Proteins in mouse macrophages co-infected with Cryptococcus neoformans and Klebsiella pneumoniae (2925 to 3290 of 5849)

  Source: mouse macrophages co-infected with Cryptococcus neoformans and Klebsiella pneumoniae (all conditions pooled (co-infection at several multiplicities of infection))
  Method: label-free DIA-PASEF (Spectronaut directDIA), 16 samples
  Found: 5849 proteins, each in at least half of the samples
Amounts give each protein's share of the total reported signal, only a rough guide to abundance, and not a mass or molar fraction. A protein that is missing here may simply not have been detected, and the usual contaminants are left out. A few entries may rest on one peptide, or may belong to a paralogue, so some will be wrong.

gene name	protein	organism	amount (ppm)	detected in
Prkra	Interferon-inducible double-stranded RNA-dependent protein kinase activator A	Mus musculus	27	16/16
CNH03700	Glutamate decarboxylase	Cryptococcus neoformans	27	16/16
Wdr4	tRNA (guanine-N(7)-)-methyltransferase non-catalytic subunit WDR4	Mus musculus	27	16/16
Tut1	Speckle targeted PIP5K1A-regulated poly(A) polymerase	Mus musculus	27	16/16
Fam32a	Protein FAM32A	Mus musculus	27	16/16
Ndufs8	NADH dehydrogenase [ubiquinone] iron-sulfur protein 8, mitochondrial	Mus musculus	27	16/16
Stxbp2	Syntaxin-binding protein 2	Mus musculus	27	16/16
TIF6	Eukaryotic translation initiation factor 6	Cryptococcus neoformans	27	16/16
Bphl	Serine hydrolase BPHL	Mus musculus	27	16/16
Casp9	Caspase-9	Mus musculus	27	16/16
Trmt61a	tRNA (adenine(58)-N(1))-methyltransferase catalytic subunit TRMT61A	Mus musculus	27	16/16
Trmt5	tRNA (guanine(37)-N(1))-methyltransferase	Mus musculus	27	16/16
Cdkn2aipnl	CDKN2AIP N-terminal-like protein	Mus musculus	27	16/16
Lamtor5	Ragulator complex protein LAMTOR5	Mus musculus	27	16/16
Stk10	Serine/threonine-protein kinase 10	Mus musculus	27	16/16
Ccdc43	Coiled-coil domain-containing protein 43	Mus musculus	27	16/16
Ezh2	Histone-lysine N-methyltransferase EZH2	Mus musculus	27	16/16
Nubp1	Cytosolic Fe-S cluster assembly factor NUBP1	Mus musculus	27	16/16
CNC02520	Transcriptional coregulator SSA1	Cryptococcus neoformans	27	16/16
Fabp3	Fatty acid-binding protein, heart	Mus musculus	27	16/16
Rbm42	RNA-binding protein 42	Mus musculus	27	16/16
Itga6	Integrin alpha-6	Mus musculus	27	16/16
Tra2b	Transformer-2 protein homolog beta	Mus musculus	27	16/16
Strn3	Striatin-3	Mus musculus	27	16/16
Pdcd6	Programmed cell death protein 6	Mus musculus	26	16/16
Igf2r	Cation-independent mannose-6-phosphate receptor	Mus musculus	26	16/16
Cfap20	Cilia- and flagella-associated protein 20	Mus musculus	26	16/16
Diaph1	Protein diaphanous homolog 1	Mus musculus	26	16/16
Alkbh3	Alpha-ketoglutarate-dependent dioxygenase alkB homolog 3	Mus musculus	26	16/16
Hbs1l	HBS1-like protein	Mus musculus	26	16/16
Apoo	MICOS complex subunit Mic26	Mus musculus	26	16/16
Nsdhl	Sterol-4-alpha-carboxylate 3-dehydrogenase, decarboxylating	Mus musculus	26	16/16
Eif4e2	Eukaryotic translation initiation factor 4E type 2	Mus musculus	26	16/16
Scrib	Protein scribble homolog	Mus musculus	26	16/16
Chchd6	MICOS complex subunit Mic25	Mus musculus	26	16/16
Crat	Carnitine O-acetyltransferase	Mus musculus	26	16/16
Pald1	Paladin	Mus musculus	26	16/16
Oard1	ADP-ribose glycohydrolase OARD1	Mus musculus	26	16/16
Sqstm1	Sequestosome-1	Mus musculus	26	16/16
Nlrp3	NACHT, LRR and PYD domains-containing protein 3	Mus musculus	26	16/16
Polr3d	DNA-directed RNA polymerase III subunit RPC4	Mus musculus	26	16/16
Cggbp1	CGG triplet repeat-binding protein 1	Mus musculus	26	16/16
Degs1	Sphingolipid delta(4)-desaturase DES1	Mus musculus	26	16/16
Ndufa6	NADH dehydrogenase [ubiquinone] 1 alpha subcomplex subunit 6	Mus musculus	26	16/16
Vps4a	Vacuolar protein sorting-associated protein 4A	Mus musculus	26	16/16
Cdc23	Cell division cycle protein 23 homolog	Mus musculus	26	16/16
Coro6	Coronin-6	Mus musculus	26	16/16
Zfand6	AN1-type zinc finger protein 6	Mus musculus	26	16/16
Mars2	Methionine--tRNA ligase, mitochondrial	Mus musculus	26	16/16
Purb	Transcriptional regulator protein Pur-beta	Mus musculus	26	16/16
Poglut2	Protein O-glucosyltransferase 2	Mus musculus	26	16/16
Mark3	MAP/microtubule affinity-regulating kinase 3	Mus musculus	26	16/16
Nrp2	Neuropilin-2	Mus musculus	26	16/16
Vcpkmt	Protein N-lysine methyltransferase METTL21D	Mus musculus	26	16/16
Kif20a	Kinesin-like protein KIF20A	Mus musculus	26	16/16
Creld2	Protein disulfide isomerase Creld2	Mus musculus	26	16/16
Atp6v0c	V-type proton ATPase 16 kDa proteolipid subunit c	Mus musculus	26	16/16
Engase	Cytosolic endo-beta-N-acetylglucosaminidase	Mus musculus	26	16/16
Pelo	Protein pelota homolog	Mus musculus	26	16/16
Mccc2	Methylcrotonoyl-CoA carboxylase beta chain, mitochondrial	Mus musculus	26	16/16
Cdca5	Sororin	Mus musculus	26	16/16
Adprh	ADP-ribosylhydrolase ARH1	Mus musculus	26	16/16
Sestd1	SEC14 domain and spectrin repeat-containing protein 1	Mus musculus	26	16/16
CNC05530	Cytoplasm protein, putative	Cryptococcus neoformans	26	16/16
CNA06650	Expressed protein	Cryptococcus neoformans	26	16/16
Dhps	Deoxyhypusine synthase	Mus musculus	26	16/16
Blnk	B-cell linker protein	Mus musculus	26	16/16
Clic6/Clic5	Chloride intracellular channel protein 6	Mus musculus	26	16/16
Gde1	Glycerophosphodiester phosphodiesterase 1	Mus musculus	26	16/16
Golga3	Golgin subfamily A member 3	Mus musculus	26	16/16
Nfu1	NFU1 iron-sulfur cluster scaffold homolog, mitochondrial	Mus musculus	26	16/16
CNB02750	PRCDNA95, putative	Cryptococcus neoformans	26	16/16
Hpcal1	Hippocalcin-like protein 1	Mus musculus	26	16/16
Mtr	Methionine synthase	Mus musculus	26	16/16
Otud4	OTU domain-containing protein 4	Mus musculus	26	16/16
Rasal3	RAS protein activator like-3	Mus musculus	26	16/16
Nol10	Nucleolar protein 10	Mus musculus	26	16/16
Gng2	Guanine nucleotide-binding protein G(I)/G(S)/G(O) subunit gamma-2	Mus musculus	26	16/16
Map2k3	Dual specificity mitogen-activated protein kinase kinase 3	Mus musculus	26	16/16
Cops6	COP9 signalosome complex subunit 6	Mus musculus	26	16/16
Cdc40	Pre-mRNA-processing factor 17	Mus musculus	26	16/16
Fuca1	Tissue alpha-L-fucosidase	Mus musculus	26	16/16
Pip4p2	Type 2 phosphatidylinositol 4,5-bisphosphate 4-phosphatase	Mus musculus	26	16/16
Ptk2b	Protein-tyrosine kinase 2-beta	Mus musculus	26	16/16
Suv39h1	Histone-lysine N-methyltransferase SUV39H1	Mus musculus	26	16/16
Isoc2a	Isochorismatase domain-containing protein 2A	Mus musculus	25	16/16
Xrcc6	X-ray repair cross-complementing protein 6	Mus musculus	25	16/16
Smap2	Stromal membrane-associated protein 2	Mus musculus	25	16/16
Ube2o	(E3-independent) E2 ubiquitin-conjugating enzyme UBE2O	Mus musculus	25	16/16
Hltf	Helicase-like transcription factor	Mus musculus	25	16/16
Pik3c3	Phosphatidylinositol 3-kinase catalytic subunit type 3	Mus musculus	25	16/16
Ermp1	Endoplasmic reticulum metallopeptidase 1	Mus musculus	25	16/16
gapA	Glyceraldehyde-3-phosphate dehydrogenase	Klebsiella pneumoniae	25	16/16
Lrrc41	Leucine-rich repeat-containing protein 41	Mus musculus	25	16/16
Stard7	StAR-related lipid transfer protein 7, mitochondrial	Mus musculus	25	16/16
Lima1	LIM domain and actin-binding protein 1	Mus musculus	25	16/16
Taco1	Translational activator of cytochrome c oxidase 1	Mus musculus	25	16/16
Cog6	Conserved oligomeric Golgi complex subunit 6	Mus musculus	25	16/16
Coq9	Ubiquinone biosynthesis protein COQ9, mitochondrial	Mus musculus	25	15/16
Septin6	Septin-6	Mus musculus	25	16/16
Sh3kbp1	SH3 domain-containing kinase-binding protein 1	Mus musculus	25	16/16
Ints1	Integrator complex subunit 1	Mus musculus	25	16/16
Phip	PH-interacting protein	Mus musculus	25	16/16
Ercc3	General transcription and DNA repair factor IIH helicase/translocase subunit XPB	Mus musculus	25	16/16
Q9CRC3	UPF0235 protein C15orf40 homolog	Mus musculus	25	16/16
Agpat5	1-acyl-sn-glycerol-3-phosphate acyltransferase epsilon	Mus musculus	25	16/16
Rcor1	REST corepressor 1	Mus musculus	25	16/16
CNE02160	Uncharacterized protein	Cryptococcus neoformans	25	16/16
Clcc1	Chloride channel CLIC-like protein 1	Mus musculus	25	16/16
Slc15a4	Solute carrier family 15 member 4	Mus musculus	25	16/16
CNC06940	Ribosomal protein L15	Cryptococcus neoformans	25	16/16
Atg4b	Cysteine protease ATG4B	Mus musculus	25	16/16
Rnf20	E3 ubiquitin-protein ligase BRE1A	Mus musculus	25	16/16
Dnmt3a	DNA (cytosine-5)-methyltransferase 3A	Mus musculus	25	16/16
CNF02910	Expressed protein	Cryptococcus neoformans	25	16/16
Polr3g	DNA-directed RNA polymerase III subunit RPC7	Mus musculus	25	16/16
Coa6	Cytochrome c oxidase assembly factor 6 homolog	Mus musculus	25	16/16
Nmi	N-myc-interactor	Mus musculus	25	16/16
Chtop	Chromatin target of PRMT1 protein	Mus musculus	25	16/16
Rpusd4	Pseudouridylate synthase RPUSD4, mitochondrial	Mus musculus	25	16/16
Bloc1s1	Biogenesis of lysosome-related organelles complex 1 subunit 1	Mus musculus	25	16/16
Slc12a2	Solute carrier family 12 member 2	Mus musculus	25	16/16
Dhdh	Trans-1,2-dihydrobenzene-1,2-diol dehydrogenase	Mus musculus	25	16/16
P2rx7	P2X purinoceptor 7	Mus musculus	25	16/16
Cops7b	COP9 signalosome complex subunit 7b	Mus musculus	25	16/16
Chmp2a	Charged multivesicular body protein 2a	Mus musculus	25	16/16
Gpkow	G-patch domain and KOW motifs-containing protein	Mus musculus	25	16/16
Mfap1a/Mfap1b	Microfibrillar-associated protein 1A	Mus musculus	25	16/16
Golga5	Golgin subfamily A member 5	Mus musculus	25	16/16
Nmnat3	Nicotinamide/nicotinic acid mononucleotide adenylyltransferase 3	Mus musculus	25	16/16
Gmeb2	Glucocorticoid modulatory element-binding protein 2	Mus musculus	25	16/16
Mrpl23	Large ribosomal subunit protein uL23m	Mus musculus	25	16/16
Mrps12	Small ribosomal subunit protein uS12m	Mus musculus	25	14/16
Shfl	Shiftless antiviral inhibitor of ribosomal frameshifting protein homolog	Mus musculus	25	16/16
Riok1	Serine/threonine-protein kinase RIO1	Mus musculus	25	16/16
Jmjd1c	Probable JmjC domain-containing histone demethylation protein 2C	Mus musculus	25	16/16
LRWD1	Leucine-rich repeat and WD repeat-containing protein 1	Mus musculus	25	16/16
Rp2	Protein XRP2	Mus musculus	25	16/16
Ifi203	Interferon-activable protein 203	Mus musculus	25	16/16
Knop1	Lysine-rich nucleolar protein 1	Mus musculus	25	16/16
Parvb	Beta-parvin	Mus musculus	25	16/16
Stxbp1	Syntaxin-binding protein 1	Mus musculus	25	16/16
Exosc1	Exosome complex component CSL4	Mus musculus	25	16/16
Exoc5	Exocyst complex component 5	Mus musculus	25	16/16
Cd28	T-cell-specific surface glycoprotein CD28	Mus musculus	25	16/16
Ddx11	ATP-dependent DNA helicase DDX11	Mus musculus	25	16/16
Plbd2	Putative phospholipase B-like 2	Mus musculus	25	16/16
ADK1	Adenylate kinase	Cryptococcus neoformans	25	16/16
Vps50	Syndetin	Mus musculus	25	16/16
Dhx29	ATP-dependent RNA helicase DHX29	Mus musculus	25	16/16
Snx17	Sorting nexin-17	Mus musculus	25	16/16
Fes	Tyrosine-protein kinase Fes/Fps	Mus musculus	25	16/16
Sdf4	45 kDa calcium-binding protein	Mus musculus	24	13/16
Pfdn5	Prefoldin subunit 5	Mus musculus	24	16/16
Ttc4	Tetratricopeptide repeat protein 4	Mus musculus	24	16/16
Sf3b6	Splicing factor 3B subunit 6	Mus musculus	24	16/16
Fastkd2	FAST kinase domain-containing protein 2, mitochondrial	Mus musculus	24	16/16
Mrps25	Small ribosomal subunit protein mS25	Mus musculus	24	16/16
Mrps21	Small ribosomal subunit protein bS21m	Mus musculus	24	16/16
Exosc3	Exosome complex component RRP40	Mus musculus	24	16/16
Adam17	Disintegrin and metalloproteinase domain-containing protein 17	Mus musculus	24	16/16
Gstz1	Maleylacetoacetate isomerase	Mus musculus	24	16/16
CNG00600	alcohol dehydrogenase	Cryptococcus neoformans	24	16/16
Maip1	m-AAA protease-interacting protein 1, mitochondrial	Mus musculus	24	16/16
Prpf38b	Pre-mRNA-splicing factor 38B	Mus musculus	24	16/16
Cttnbp2nl	CTTNBP2 N-terminal-like protein	Mus musculus	24	16/16
Dr1	Protein Dr1	Mus musculus	24	16/16
Lclat1	Lysocardiolipin acyltransferase 1	Mus musculus	24	15/16
Prrc2a	Protein PRRC2A	Mus musculus	24	16/16
Hars2	Histidine--tRNA ligase, mitochondrial	Mus musculus	24	16/16
Hibadh	3-hydroxyisobutyrate dehydrogenase, mitochondrial	Mus musculus	24	16/16
Pdpr	Pyruvate dehydrogenase phosphatase regulatory subunit, mitochondrial	Mus musculus	24	16/16
Aim2	Interferon-inducible protein AIM2	Mus musculus	24	16/16
Riok3	Serine/threonine-protein kinase RIO3	Mus musculus	24	16/16
Fhod1	FH1/FH2 domain-containing protein 1	Mus musculus	24	16/16
Q8C5K5	Uncharacterized protein CXorf38 homolog	Mus musculus	24	16/16
Yrdc	Threonylcarbamoyl-AMP synthase	Mus musculus	24	16/16
Anapc7	Anaphase-promoting complex subunit 7	Mus musculus	24	16/16
Bag5	BAG family molecular chaperone regulator 5	Mus musculus	24	16/16
Gstp1	Glutathione S-transferase P 1	Mus musculus	24	16/16
CNJ00490	Eukaryotic translation initiation factor 2C 2, putative	Cryptococcus neoformans	24	16/16
Ube2a	Ubiquitin-conjugating enzyme E2 A	Mus musculus	24	16/16
Xpo7	Exportin-7	Mus musculus	24	16/16
Coa5	Cytochrome c oxidase assembly factor 5	Mus musculus	24	16/16
Ints2	Integrator complex subunit 2	Mus musculus	24	16/16
Nhlrc3	NHL repeat-containing protein 3	Mus musculus	24	16/16
Ppa2	Inorganic pyrophosphatase 2, mitochondrial	Mus musculus	24	16/16
Incenp	Inner centromere protein	Mus musculus	24	16/16
Dnajc19	Mitochondrial import inner membrane translocase subunit TIM14	Mus musculus	24	16/16
Sap30bp	SAP30-binding protein	Mus musculus	24	16/16
Gpaa1	GPI-anchor transamidase component GPAA1	Mus musculus	24	16/16
Tapbp	Tapasin	Mus musculus	24	16/16
Gpatch11	G patch domain-containing protein 11	Mus musculus	24	16/16
Tsnax	Translin-associated protein X	Mus musculus	24	16/16
Ppil1	Peptidyl-prolyl cis-trans isomerase-like 1	Mus musculus	24	16/16
Ubl7	Ubiquitin-like protein 7	Mus musculus	24	16/16
Rft1	Man(5)GlcNAc(2)-PP-dolichol translocation protein RFT1	Mus musculus	24	16/16
Desi1	Desumoylating isopeptidase 1	Mus musculus	24	16/16
Sord	Sorbitol dehydrogenase	Mus musculus	24	16/16
Chmp7	Charged multivesicular body protein 7	Mus musculus	24	16/16
Pgm2l1	Glucose 1,6-bisphosphate synthase	Mus musculus	24	16/16
Retsat	All-trans-retinol 13,14-reductase	Mus musculus	24	16/16
Pdcd4	Programmed cell death protein 4	Mus musculus	24	16/16
Pcyt1a	Choline-phosphate cytidylyltransferase A	Mus musculus	24	16/16
Ankrd52	Serine/threonine-protein phosphatase 6 regulatory ankyrin repeat subunit C	Mus musculus	24	16/16
Lrrfip2	Leucine-rich repeat flightless-interacting protein 2	Mus musculus	24	16/16
Cdc16	Cell division cycle protein 16 homolog	Mus musculus	24	16/16
Mettl16	RNA N(6)-adenosine-methyltransferase METTL16	Mus musculus	24	16/16
Prex1	Phosphatidylinositol 3,4,5-trisphosphate-dependent Rac exchanger 1 protein	Mus musculus	24	16/16
Nadk	NAD kinase	Mus musculus	24	16/16
Pkn2	Serine/threonine-protein kinase N2	Mus musculus	24	16/16
Arhgap30	Rho GTPase-activating protein 30	Mus musculus	24	16/16
Strip1	Striatin-interacting protein 1	Mus musculus	24	16/16
Tktl1	Transketolase-like protein 1	Mus musculus	24	16/16
Pi4k2a	Phosphatidylinositol 4-kinase type 2-alpha	Mus musculus	24	16/16
Stn1	CST complex subunit STN1	Mus musculus	24	16/16
Vamp7	Vesicle-associated membrane protein 7	Mus musculus	24	16/16
Ppil2	RING-type E3 ubiquitin-protein ligase PPIL2	Mus musculus	24	16/16
Bin2	Bridging integrator 2	Mus musculus	24	16/16
Cdk5	Cyclin-dependent kinase 5	Mus musculus	24	16/16
Ubqln4	Ubiquilin-4	Mus musculus	24	16/16
Luc7l3	Luc7-like protein 3	Mus musculus	24	16/16
Haus5	HAUS augmin-like complex subunit 5	Mus musculus	24	16/16
Grsf1	G-rich sequence factor 1	Mus musculus	24	16/16
Mnat1	CDK-activating kinase assembly factor MAT1	Mus musculus	23	16/16
Sec23a	Protein transport protein Sec23A	Mus musculus	23	16/16
Ltn1	E3 ubiquitin-protein ligase listerin	Mus musculus	23	16/16
Nutf2	Nuclear transport factor 2	Mus musculus	23	16/16
Prxl2a	Peroxiredoxin-like 2A	Mus musculus	23	16/16
Mia2	Melanoma inhibitory activity protein 2	Mus musculus	23	16/16
Ncdn	Neurochondrin	Mus musculus	23	16/16
CNH01270	Cytoplasm protein, putative	Cryptococcus neoformans	23	16/16
CNC03420	Elongation factor 1-beta (Ef-1-beta), putative	Cryptococcus neoformans	23	16/16
Dmxl1	DmX-like protein 1	Mus musculus	23	16/16
Cnot10	CCR4-NOT transcription complex subunit 10	Mus musculus	23	16/16
Ranbp9	Ran-binding protein 9	Mus musculus	23	16/16
Marchf5	E3 ubiquitin-protein ligase MARCHF5	Mus musculus	23	16/16
Mpst	3-mercaptopyruvate sulfurtransferase	Mus musculus	23	16/16
Eml3	Echinoderm microtubule-associated protein-like 3	Mus musculus	23	16/16
Llph	Protein LLP homolog	Mus musculus	23	16/16
Parp9	Protein mono-ADP-ribosyltransferase PARP9	Mus musculus	23	16/16
Pdlim5	PDZ and LIM domain protein 5	Mus musculus	23	16/16
Ncoa3	Nuclear receptor coactivator 3	Mus musculus	23	16/16
Smad2	Mothers against decapentaplegic homolog 2	Mus musculus	23	16/16
Lpcat3	Lysophospholipid acyltransferase 5	Mus musculus	23	16/16
C4b	Complement C4-B	Mus musculus	23	16/16
Vps18	Vacuolar protein sorting-associated protein 18 homolog	Mus musculus	23	16/16
Golm1	Golgi membrane protein 1	Mus musculus	23	16/16
Mmab	Corrinoid adenosyltransferase MMAB	Mus musculus	23	15/16
Supv3l1	ATP-dependent RNA helicase SUPV3L1, mitochondrial	Mus musculus	23	16/16
Ogfr	Opioid growth factor receptor	Mus musculus	23	16/16
Ubxn4	UBX domain-containing protein 4	Mus musculus	23	16/16
Amdhd2	N-acetylglucosamine-6-phosphate deacetylase	Mus musculus	23	16/16
E2f4	Transcription factor E2F4	Mus musculus	23	16/16
Dpp9	Dipeptidyl peptidase 9	Mus musculus	23	16/16
Brat1	Integrator complex assembly factor BRAT1	Mus musculus	23	16/16
Rnf40	E3 ubiquitin-protein ligase BRE1B	Mus musculus	23	16/16
Ddx28	Probable ATP-dependent RNA helicase DDX28	Mus musculus	23	16/16
COF1	Cofilin	Cryptococcus neoformans	23	16/16
Tango2	Transport and Golgi organization 2 homolog	Mus musculus	23	16/16
Tbce	Tubulin-specific chaperone E	Mus musculus	23	16/16
Mettl26	Methyltransferase-like 26	Mus musculus	23	16/16
Lsm14a	Protein LSM14 homolog A	Mus musculus	23	16/16
Nbn	Nibrin	Mus musculus	23	16/16
Cd37	Leukocyte antigen CD37	Mus musculus	23	16/16
CNE02120	Sugar phosphate phosphatase	Cryptococcus neoformans	23	16/16
Golga4	Golgin subfamily A member 4	Mus musculus	23	16/16
Tbl1xr1	F-box-like/WD repeat-containing protein TBL1XR1	Mus musculus	23	16/16
Chaf1a	Chromatin assembly factor 1 subunit A	Mus musculus	23	16/16
Map4k1	Mitogen-activated protein kinase kinase kinase kinase 1	Mus musculus	23	16/16
Sptlc2	Serine palmitoyltransferase 2	Mus musculus	23	16/16
Pofut2	GDP-fucose protein O-fucosyltransferase 2	Mus musculus	23	16/16
Sgf29	SAGA-associated factor 29	Mus musculus	23	13/16
Bud23	18S rRNA (guanine-N(7))-methyltransferase	Mus musculus	23	16/16
Ttc38	Tetratricopeptide repeat protein 38	Mus musculus	23	16/16
Orc5	Origin recognition complex subunit 5	Mus musculus	23	16/16
Nacc1	Nucleus accumbens-associated protein 1	Mus musculus	23	16/16
Vps13a	Intermembrane lipid transfer protein VPS13A	Mus musculus	23	16/16
Ascc3	Activating signal cointegrator 1 complex subunit 3	Mus musculus	23	16/16
Atxn7l3b	Ataxin-7-like protein 3B	Mus musculus	23	16/16
Slc12a4	Solute carrier family 12 member 4	Mus musculus	23	16/16
Gstm5	Glutathione S-transferase Mu 5	Mus musculus	23	16/16
Tyms	Thymidylate synthase	Mus musculus	23	16/16
Ints7	Integrator complex subunit 7	Mus musculus	23	16/16
Nol8	Nucleolar protein 8	Mus musculus	23	16/16
Zwilch	Protein zwilch homolog	Mus musculus	22	16/16
Smpdl3a	Cyclic GMP-AMP phosphodiesterase SMPDL3A	Mus musculus	22	16/16
Polr2g	DNA-directed RNA polymerase II subunit RPB7	Mus musculus	22	16/16
Map3k6	Mitogen-activated protein kinase kinase kinase 6	Mus musculus	22	16/16
Syk	Tyrosine-protein kinase SYK	Mus musculus	22	16/16
Rps6kb1	Ribosomal protein S6 kinase beta-1	Mus musculus	22	16/16
Ewsr1	RNA-binding protein EWS	Mus musculus	22	16/16
Acox1	Peroxisomal acyl-coenzyme A oxidase 1	Mus musculus	22	16/16
Fnbp4	Formin-binding protein 4	Mus musculus	22	16/16
Timeless	Protein timeless homolog	Mus musculus	22	16/16
Clybl	Citramalyl-CoA lyase, mitochondrial	Mus musculus	22	16/16
Tdp1	Tyrosyl-DNA phosphodiesterase 1	Mus musculus	22	16/16
Ctsl	Procathepsin L	Mus musculus	22	16/16
Arl15	ADP-ribosylation factor-like protein 15	Mus musculus	22	16/16
Naa16	N-alpha-acetyltransferase 16, NatA auxiliary subunit	Mus musculus	22	16/16
Gcfc2	Intron Large complex component GCFC2	Mus musculus	22	16/16
Slc25a22	Mitochondrial glutamate carrier 1	Mus musculus	22	16/16
Cox6a1	Cytochrome c oxidase subunit 6A1, mitochondrial	Mus musculus	22	15/16
Pctp	Phosphatidylcholine transfer protein	Mus musculus	22	16/16
Bad	Bcl2-associated agonist of cell death	Mus musculus	22	16/16
Anapc1	Anaphase-promoting complex subunit 1	Mus musculus	22	16/16
Rnf123	E3 ubiquitin-protein ligase RNF123	Mus musculus	22	16/16
Q3TQI7	Splicing factor C9orf78 homolog	Mus musculus	22	16/16
Gga1	ADP-ribosylation factor-binding protein GGA1	Mus musculus	22	16/16
Cpsf4	Cleavage and polyadenylation specificity factor subunit 4	Mus musculus	22	16/16
CNA06950	Electron carrier, putative	Cryptococcus neoformans	22	16/16
Acod1	Cis-aconitate decarboxylase	Mus musculus	22	16/16
Ctdp1	RNA polymerase II subunit A C-terminal domain phosphatase	Mus musculus	22	16/16
CNE02310	Cytochrome b-c1 complex subunit Rieske, mitochondrial	Cryptococcus neoformans	22	16/16
Tjp2	Tight junction protein 2	Mus musculus	22	16/16
Kyat3	Kynurenine--oxoglutarate transaminase 3	Mus musculus	22	16/16
Qrsl1	Glutamyl-tRNA(Gln) amidotransferase subunit A, mitochondrial	Mus musculus	22	16/16
Imp3	U3 small nucleolar ribonucleoprotein protein IMP3	Mus musculus	22	16/16
Pik3r1	Phosphatidylinositol 3-kinase regulatory subunit alpha	Mus musculus	22	16/16
Nelfb	Negative elongation factor B	Mus musculus	22	16/16
Naga	Alpha-N-acetylgalactosaminidase	Mus musculus	22	16/16
Usp16	Ubiquitin carboxyl-terminal hydrolase 16	Mus musculus	22	16/16
CNA02700	T-complex protein 1 subunit eta	Cryptococcus neoformans	22	16/16
Q6PIU9	Uncharacterized protein FLJ45252 homolog	Mus musculus	22	16/16
CNJ00410	Serine hydroxymethyltransferase	Cryptococcus neoformans	22	16/16
Eef2kmt	Protein-lysine N-methyltransferase EEF2KMT	Mus musculus	22	16/16
Mettl6	tRNA N(3)-cytidine methyltransferase METTL6	Mus musculus	22	16/16
Sec61b	Protein transport protein Sec61 subunit beta	Mus musculus	22	16/16
Sugp1	SURP and G-patch domain-containing protein 1	Mus musculus	22	16/16
Vav3	Guanine nucleotide exchange factor VAV3	Mus musculus	22	16/16
Mis12	Protein MIS12 homolog	Mus musculus	22	16/16
CNJ02750	MMS2, putative	Cryptococcus neoformans	22	16/16
Pafah2	Platelet-activating factor acetylhydrolase 2, cytoplasmic	Mus musculus	22	16/16
Grcc10	Protein C10	Mus musculus	22	16/16
Snx15	Sorting nexin-15	Mus musculus	22	16/16
Thada	tRNA (32-2'-O)-methyltransferase regulator THADA	Mus musculus	22	16/16
Dhx33	ATP-dependent RNA helicase DHX33	Mus musculus	22	16/16
Atl2	Atlastin-2	Mus musculus	22	16/16
Itsn2	Intersectin-2	Mus musculus	22	16/16
Brk1	Protein BRICK1	Mus musculus	22	16/16
Senp3	Sentrin-specific protease 3	Mus musculus	22	16/16
Ube2r2	Ubiquitin-conjugating enzyme E2 R2	Mus musculus	22	16/16
CNA01060	40S ribosomal protein S3	Cryptococcus neoformans	22	16/16
Med17	Mediator of RNA polymerase II transcription subunit 17	Mus musculus	22	16/16
FRRS1	Ferric-chelate reductase 1	Mus musculus	22	16/16
Npl	N-acetylneuraminate lyase	Mus musculus	22	16/16
Nadk2	NAD kinase 2, mitochondrial	Mus musculus	22	16/16
CNE03100	Phosphoketolase, putative	Cryptococcus neoformans	22	16/16
Custos	Protein CUSTOS	Mus musculus	22	16/16
Irag2	Inositol 1,4,5-triphosphate receptor associated 2	Mus musculus	22	16/16
Fah	Fumarylacetoacetase	Mus musculus	22	16/16
Tap2	Antigen peptide transporter 2	Mus musculus	22	16/16
Jmjd6	Bifunctional arginine demethylase and lysyl-hydroxylase JMJD6	Mus musculus	22	16/16
Gle1	mRNA export factor GLE1	Mus musculus	22	16/16
Pcbd2	Pterin-4-alpha-carbinolamine dehydratase 2	Mus musculus	22	16/16
Lrrc57	Leucine-rich repeat-containing protein 57	Mus musculus	22	16/16
Srrm1	Serine/arginine repetitive matrix protein 1	Mus musculus	22	16/16
Sumf1	Formylglycine-generating enzyme	Mus musculus	22	16/16
CNA00910	Chaperone, putative	Cryptococcus neoformans	22	16/16
Morf4l1	Mortality factor 4-like protein 1	Mus musculus	22	16/16
Trip10	Cdc42-interacting protein 4	Mus musculus	22	16/16
Bod1l	Biorientation of chromosomes in cell division protein 1-like 1	Mus musculus	22	16/16
Golga7	Golgin subfamily A member 7	Mus musculus	22	16/16
Leo1	RNA polymerase-associated protein LEO1	Mus musculus	21	16/16
Cep43	Centrosomal protein 43	Mus musculus	21	16/16
Diaph2	Protein diaphanous homolog 2	Mus musculus	21	16/16